Protein content of microplasts shed by human MCF-7 breast cancer cells cultured in macrophage-conditioned medium (rows 1–184 of 369)

Microplasts, also called cytoplasts, are large extracellular vesicles of roughly 0.5 to 11 µm that bud from migrating cells and can carry cytoplasm and organelles to neighbouring cells. They have been linked to invasion and metastasis. Here, MCF-7 breast adenocarcinoma cells were grown for 48 h in medium that was half macrophage-conditioned medium, which strongly stimulates microplast shedding. The microplasts were then collected by low-speed differential centrifugation and their proteins profiled.

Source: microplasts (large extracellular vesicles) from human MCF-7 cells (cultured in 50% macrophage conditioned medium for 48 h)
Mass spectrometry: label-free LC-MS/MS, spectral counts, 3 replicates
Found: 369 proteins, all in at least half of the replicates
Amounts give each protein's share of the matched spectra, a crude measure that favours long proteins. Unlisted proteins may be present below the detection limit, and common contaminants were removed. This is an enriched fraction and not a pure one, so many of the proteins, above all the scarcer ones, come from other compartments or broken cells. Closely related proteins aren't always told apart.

| rank | id | description | share (ppm) |
| --- | --- | --- | --- |
| 1 | ACTB | Actin, cytoplasmic 1 | 30000 |
| 2 | ENO1 | Alpha-enolase | 28000 |
| 3 | HEL-S-30 | Pyruvate kinase | 15000 |
| 4 | ACTN4 | Actinin alpha 4 isoform 1 | 15000 |
| 5 | VCP | Transitional endoplasmic reticulum ATPase | 14000 |
| 6 | FLNA | Filamin-A | 13000 |
| 7 | EEF2 | Elongation factor 2 | 12000 |
| 8 | HSPH1 | Heat shock 105kDa/110kDa protein 1, isoform CRA_c | 10000 |
| 9 | MDH2 | Malate dehydrogenase | 10000 |
| 10 | TPI1 | Triosephosphate isomerase | 9900 |
| 11 | HEL-S-68p | Phosphoglycerate kinase | 9500 |
| 12 | B2R7P8 | cDNA, FLJ93545, highly similar to Homo sapiens 5-aminoimidazole-4-carboxamide ribonucleotide formyltransferase/IMP cyclohydrolase (ATIC), mRNA | 9400 |
| 13 | GAPDH | Glyceraldehyde-3-phosphate dehydrogenase | 9400 |
| 14 | A8K486 | Peptidyl-prolyl cis-trans isomerase | 9100 |
| 15 | PFN1 | Profilin-1 | 9000 |
| 16 | HEL-S-271 | ATP synthase subunit beta | 8900 |
| 17 | HSPD1 | Heat shock 60kDa protein 1 (Chaperonin), isoform CRA_a | 8900 |
| 18 | HSPA9 | HSPA9 protein | 8800 |
| 19 | ALDOA | Fructose-bisphosphate aldolase | 8200 |
| 20 | TAGLN2 | Transgelin-2 | 7900 |
| 21 | HSPA4 | Heat shock 70 kDa protein 4 | 7600 |
| 22 | LDHB | L-lactate dehydrogenase B chain | 7300 |
| 23 | VIM | Vimentin | 7300 |
| 24 | RACK1 | Small ribosomal subunit protein RACK1 | 6600 |
| 25 | HNRNPA2B1 | Heterogeneous nuclear ribonucleoproteins A2/B1 | 6300 |
| 26 | TARS1 | Threonine--tRNA ligase 1, cytoplasmic | 6200 |
| 27 | P4HB | Protein disulfide-isomerase | 6100 |
| 28 | CFL1 | Cofilin-1 | 5800 |
| 29 | PRDX1 | Peroxiredoxin-1 | 5700 |
| 30 | HEL-S-269 | Protein disulfide-isomerase | 5500 |
| 31 | NME1-NME2 | Nucleoside diphosphate kinase | 5500 |
| 32 | NCL | Nucleolin, isoform CRA_b | 5300 |
| 33 | RPLP2 | Large ribosomal subunit protein P2 | 5200 |
| 34 | APRT | Adenine phosphoribosyltransferase | 5200 |
| 35 | ATP5F1A | ATP synthase F(1) complex subunit alpha, mitochondrial | 5100 |
| 36 | GPI | Glucose-6-phosphate isomerase | 5100 |
| 37 | RPS8 | 40S ribosomal protein S8 | 5000 |
| 38 | GARS1 | Glycine--tRNA ligase | 4900 |
| 39 | ANXA5 | Annexin A5 | 4900 |
| 40 | SHMT2 | Serine hydroxymethyltransferase, mitochondrial | 4700 |
| 41 | LDHA | L-lactate dehydrogenase A chain | 4700 |
| 42 | PA2G4 | Proliferation-associated 2G4, 38kDa, isoform CRA_a | 4700 |
| 43 | B7Z3K9 | Fructose-bisphosphate aldolase | 4700 |
| 44 | RPSA | 40S ribosomal protein SA | 4700 |
| 45 | B4DLV7 | Rab GDP dissociation inhibitor | 4700 |
| 46 | KRT8 | Keratin, type II cytoskeletal 8 | 4600 |
| 47 | CBR1 | Carbonyl reductase [NADPH] 1 | 4500 |
| 48 | Q53G35 | Phosphoglycerate mutase | 4300 |
| 49 | A8K690 | cDNA FLJ76863, highly similar to Homo sapiens stress-induced-phosphoprotein 1 (Hsp70/Hsp90-organizing protein) (STIP1), mRNA | 4200 |
| 50 | B3KY04 | cDNA FLJ46506 fis, clone THYMU3030752, highly similar to BTB/POZ domain-containing protein KCTD12 | 4200 |
| 51 | HIST1H4L | Histone H4 | 4200 |
| 52 | NAP1L1 | Nucleosome assembly protein 1-like 1, isoform CRA_a | 4100 |
| 53 | PPIB | Peptidyl-prolyl cis-trans isomerase B | 4100 |
| 54 | EEF1G | Elongation factor 1-gamma | 4100 |
| 55 | GLO1 | Lactoylglutathione lyase | 4000 |
| 56 | UBA1 | Ubiquitin-like modifier-activating enzyme 1 | 4000 |
| 57 | CKB | Creatine kinase brain isoform 2 | 4000 |
| 58 | HSPE1 | 10 kDa heat shock protein, mitochondrial | 4000 |
| 59 | RPL22 | Large ribosomal subunit protein eL22 | 4000 |
| 60 | CLIC1 | Chloride intracellular channel protein 1 | 3900 |
| 61 | TKT | Transketolase | 3800 |
| 62 | Q8WVX7 | Ribosomal protein S19 | 3800 |
| 63 | Q8N7G1 | Purine nucleoside phosphorylase | 3800 |
| 64 | HEL-S-34 | Epididymis secretory protein Li 34 | 3800 |
| 65 | EIF5A | Eukaryotic translation initiation factor 5A-1 | 3800 |
| 66 | SSBP1 | Single-stranded DNA binding protein 1 | 3800 |
| 67 | B7Z809 | cDNA FLJ56016, highly similar to C-1-tetrahydrofolate synthase, cytoplasmic | 3700 |
| 68 | PABPC1 | Polyadenylate-binding protein 1 | 3700 |
| 69 | RPL12 | Large ribosomal subunit protein uL11 | 3600 |
| 70 | B7Z1K5 | Tubulin alpha chain | 3600 |
| 71 | B2R8Z8 | cDNA, FLJ94136, highly similar to Homo sapiens synaptotagmin binding, cytoplasmic RNA interacting protein (SYNCRIP), mRNA | 3600 |
| 72 | ERP70 | Protein disulfide-isomerase A4 | 3500 |
| 73 | IMPDH2 | Inosine-5'-monophosphate dehydrogenase 2 | 3500 |
| 74 | A8K651 | cDNA FLJ75700, highly similar to Homo sapiens complement component 1, q subcomponent binding protein (C1QBP), nuclear gene encoding mitochondrial protein, mRNA | 3500 |
| 75 | A8K9C4 | Elongation factor 1-alpha | 3400 |
| 76 | YWHAZ | Epididymis luminal protein 4 | 3400 |
| 77 | ANXA2 | Annexin | 3400 |
| 78 | RANBP1 | Ran-specific GTPase-activating protein | 3300 |
| 79 | TBCA | Tubulin-specific chaperone A | 3200 |
| 80 | EZR | Ezrin | 3200 |
| 81 | ME2 | NAD-dependent malic enzyme, mitochondrial | 3100 |
| 82 | EEF1B2 | Eukaryotic translation elongation factor 1 beta 2, isoform CRA_a | 3100 |
| 83 | TXNDC5 | Thioredoxin domain-containing protein 5 | 3100 |
| 84 | TPM3 | Tropomyosin 3 isoform 1 | 3100 |
| 85 | RPS12 | Small ribosomal subunit protein eS12 | 3100 |
| 86 | Q9HBB3 | 60S ribosomal protein L6 | 3000 |
| 87 | RPS28 | Small ribosomal subunit protein eS28 | 3000 |
| 88 | PLS3 | Plastin-3 | 3000 |
| 89 | EL52 | Epididymis luminal secretory protein 52 | 3000 |
| 90 | FABP5 | Fatty acid-binding protein 5 | 2900 |
| 91 | HNRNPH1 | Heterogeneous nuclear ribonucleoprotein H | 2900 |
| 92 | EEF1D | Elongation factor 1-delta | 2900 |
| 93 | MIF | Macrophage migration inhibitory factor | 2900 |
| 94 | MYL6 | cDNA FLJ56329, highly similar to Myosin light polypeptide 6 | 2800 |
| 95 | CS | Citrate synthase | 2800 |
| 96 | ABCE1 | ATP-binding cassette sub-family E member 1 | 2700 |
| 97 | RAD23B | UV excision repair protein RAD23 homolog B | 2700 |
| 98 | GOT1 | Aspartate aminotransferase, cytoplasmic | 2700 |
| 99 | RPS21 | Small ribosomal subunit protein eS21 | 2700 |
| 100 | SRSF1 | Serine/arginine-rich-splicing factor 1 | 2700 |
| 101 | RPS14 | Small ribosomal subunit protein uS11 | 2700 |
| 102 | AHCY | Adenosylhomocysteinase | 2500 |
| 103 | RAB7A | Ras-related protein Rab-7a | 2500 |
| 104 | HEL-S-310 | Epididymis secretory protein Li 310 | 2500 |
| 105 | A8K9A4 | cDNA FLJ75154, highly similar to Homo sapiens heterogeneous nuclear ribonucleoprotein C (C1/C2), mRNA | 2500 |
| 106 | CYCS | Cytochrome c | 2500 |
| 107 | A0A0U1RRH7 | Histone H2A | 2500 |
| 108 | VCL | Vinculin | 2500 |
| 109 | FSCN1 | Fascin | 2500 |
| 110 | HEL-S-99n | Calreticulin, isoform CRA_b | 2500 |
| 111 | PRDX2 | Peroxiredoxin-2 | 2400 |
| 112 | B4DYN5 | Succinate dehydrogenase [ubiquinone] flavoprotein subunit, mitochondrial | 2300 |
| 113 | A8K7D9 | Importin subunit alpha | 2300 |
| 114 | NPM1 | Nucleophosmin | 2300 |
| 115 | PDCD5 | Programmed cell death protein 5 | 2300 |
| 116 | RAN | GTP-binding nuclear protein Ran | 2200 |
| 117 | PGD | 6-phosphogluconate dehydrogenase, decarboxylating | 2200 |
| 118 | ERP29 | Endoplasmic reticulum resident protein 29 | 2200 |
| 119 | TPT1 | Translationally-controlled tumor protein | 2200 |
| 120 | DARS1 | Aspartate--tRNA ligase, cytoplasmic | 2200 |
| 121 | PSMA2 | Proteasome subunit alpha type-2 | 2200 |
| 122 | CALM2 | Calmodulin-2 | 2200 |
| 123 | STRAP | Serine-threonine kinase receptor-associated protein | 2200 |
| 124 | MAT2A | S-adenosylmethionine synthase isoform type-2 | 2200 |
| 125 | B4DJQ5 | cDNA FLJ59211, highly similar to Glucosidase 2 subunit beta | 2200 |
| 126 | A0A140VJW2 | Stathmin | 2200 |
| 127 | HPDL | 4-hydroxyphenylpyruvate dioxygenase-like protein | 2200 |
| 128 | MDH1 | Malate dehydrogenase, cytoplasmic | 2200 |
| 129 | RPL13 | Large ribosomal subunit protein eL13 | 2200 |
| 130 | RPS4X | 40S ribosomal protein S4 | 2200 |
| 131 | B4DL85 | cDNA FLJ60660, highly similar to Hematological and neurological expressed1-like protein | 2200 |
| 132 | SPTAN1 | Spectrin alpha chain, non-erythrocytic 1 | 2100 |
| 133 | A0A140VJY7 | Testicular tissue protein Li 214 | 2100 |
| 134 | WDR77 | Testis tissue sperm-binding protein Li 44a | 2100 |
| 135 | FKBP4 | Peptidyl-prolyl cis-trans isomerase FKBP4 | 2000 |
| 136 | NACA | Nascent polypeptide-associated complex subunit alpha, muscle-specific form | 2000 |
| 137 | EIF5 | Eukaryotic translation initiation factor 5, isoform CRA_b | 2000 |
| 138 | CSDE1 | Cold shock domain containing E1, RNA-binding, isoform CRA_a | 2000 |
| 139 | EIF3D | Eukaryotic translation initiation factor 3 subunit D | 2000 |
| 140 | RPL23A | 60S ribosomal protein L23a | 2000 |
| 141 | RPLP1 | Ribosomal protein, large, P1, isoform CRA_a | 2000 |
| 142 | PFDN2 | Prefoldin subunit 2 | 2000 |
| 143 | HEL-S-66p | Epididymis secretory sperm binding protein Li 66p | 1900 |
| 144 | ACTN1 | Actinin, alpha 1, isoform CRA_a | 1900 |
| 145 | Q59EA2 | Coronin | 1900 |
| 146 | A8K8D9 | Glucose-6-phosphate 1-dehydrogenase | 1900 |
| 147 | HEL-76 | Epididymis luminal protein 76 | 1900 |
| 148 | NOLC1 | Nucleolar and coiled-body phosphoprotein 1 | 1900 |
| 149 | C14orf166 | RNA transcription, translation and transport factor protein | 1800 |
| 150 | CLNS1A | Methylosome subunit pICln | 1800 |
| 151 | CDV3 | CDV3 homolog (Mouse), isoform CRA_a | 1800 |
| 152 | F8W031 | DUF3456 domain-containing protein | 1800 |
| 153 | SEPTIN2 | Septin-2 | 1800 |
| 154 | FAU | 40S ribosomal protein S30 | 1800 |
| 155 | PRDX3 | Thioredoxin-dependent peroxide reductase, mitochondrial | 1800 |
| 156 | RPS24 | 40S ribosomal protein S24 | 1800 |
| 157 | PDIA6 | Protein disulfide-isomerase A6 | 1800 |
| 158 | OAT | Ornithine aminotransferase, mitochondrial | 1800 |
| 159 | PPP5C | Serine/threonine-protein phosphatase 5 | 1800 |
| 160 | RPL30 | Ribosomal protein L30, isoform CRA_b | 1800 |
| 161 | GLRX5 | Glutaredoxin-related protein 5, mitochondrial | 1800 |
| 162 | FLNB | Filamin B, beta (Actin binding protein 278), isoform CRA_a | 1800 |
| 163 | B2RDD7 | Protein arginine N-methyltransferase 5 | 1800 |
| 164 | A8K7N0 | cDNA FLJ75556, highly similar to Homo sapiens ribosomal protein L14, mRNA | 1800 |
| 165 | HMGB1 | High-mobility group box 1, isoform CRA_a | 1700 |
| 166 | HNRPA1 | Heterogeneous nuclear ribonucleoprotein A1, isoform CRA_b | 1700 |
| 167 | B4DI54 | cDNA FLJ56386, highly similar to Heat shock 70 kDa protein 1L | 1700 |
| 168 | BOLA2 | BolA-like protein 2 | 1700 |
| 169 | GRB2 | Growth factor receptor-bound protein 2 | 1600 |
| 170 | B2R4D8 | 60S ribosomal protein L27 | 1600 |
| 171 | LAP3 | Cytosol aminopeptidase | 1600 |
| 172 | RPS3A | 40S ribosomal protein S3a | 1600 |
| 173 | EIF2S1 | Eukaryotic translation initiation factor 2 subunit 1 | 1600 |
| 174 | SEPT7 | Septin-7 | 1600 |
| 175 | CIAO1 | Probable cytosolic iron-sulfur protein assembly protein CIAO1 | 1600 |
| 176 | UBAP2L | Ubiquitin-associated protein 2-like | 1600 |
| 177 | TPD52L2 | Tumor protein D54 | 1600 |
| 178 | RPL18 | 60S ribosomal protein L18 | 1600 |
| 179 | RPL36 | Large ribosomal subunit protein eL36 | 1600 |
| 180 | DCXR | L-xylulose reductase | 1600 |
| 181 | TPM4 | Tropomyosin alpha-4 chain | 1600 |
| 182 | RPS9 | 40S ribosomal protein S9 | 1600 |
| 183 | YA61 | Drug-sensitive protein 1 | 1600 |
| 184 | PABPC4 | Polyadenylate-binding protein | 1500 |

Glycolytic enzymes (enolase, pyruvate kinase, triosephosphate isomerase, GAPDH, aldolase, phosphoglycerate kinase, lactate dehydrogenases) and actin-cytoskeleton proteins (actin, filamin A, alpha-actinin-4, profilin, cofilin, transgelin-2) dominate the cargo, with the epithelial keratin KRT8 also present. Mitochondrial and endoplasmic reticulum proteins such as ATP synthase, HSPD1 and protein disulfide-isomerases also appear, which fits vesicles large enough to enclose organelles. Vimentin is usually low in MCF-7 cells, so its presence may reflect a response to macrophage signals or carry-over of macrophage-derived material from the conditioned medium. Values are each protein's share of the total spectral counts in the sample, not absolute amounts.